SAOUHSC_00151 Branched-chain amino acid transport system carrier protein, Staphylococcus aureus

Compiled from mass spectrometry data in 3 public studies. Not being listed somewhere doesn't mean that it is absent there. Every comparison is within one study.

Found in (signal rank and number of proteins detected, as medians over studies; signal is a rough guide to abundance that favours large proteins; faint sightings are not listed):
cultured cells | rank 870 of 1500 (1 study)

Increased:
ciprofloxacin-resistant Staphylococcus aureus (strain NCTC 8325 background); A549 cell infection environment vs TSB medium: 1.7x (n=3)

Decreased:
Staphylococcus aureus USA300 JE2 strains grown in Mueller-Hinton broth; monensin-resistant mutant 3 vs susceptible parent strain: 1.3x (n=2)